== Leishmania mexicana LMXM_23_1020 (Uncharacterized protein) ==

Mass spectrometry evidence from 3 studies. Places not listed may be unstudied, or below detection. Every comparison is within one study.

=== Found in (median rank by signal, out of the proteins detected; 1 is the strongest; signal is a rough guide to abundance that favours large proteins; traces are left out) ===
- cultured cells  rank 41 of 500 (1 study)

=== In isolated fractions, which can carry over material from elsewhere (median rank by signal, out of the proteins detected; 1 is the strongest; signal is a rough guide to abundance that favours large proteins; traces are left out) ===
- metacyclic promastigotes, flagella (Leishmania amazonensis with Leishmania mexicana with Leishmania infantum)  rank 120 of 9100 (1 study)

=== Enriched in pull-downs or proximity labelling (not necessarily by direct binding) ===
- live Leishmania mexicana promastigotes, streptavidin pull-down after click-chemistry labelling; probe 1 pull-down vs DMSO no-probe control: 2.2x (n=2)
- live Leishmania mexicana promastigotes, streptavidin pull-down after click-chemistry labelling; probe 2 pull-down vs DMSO no-probe control: 2.7x (n=2)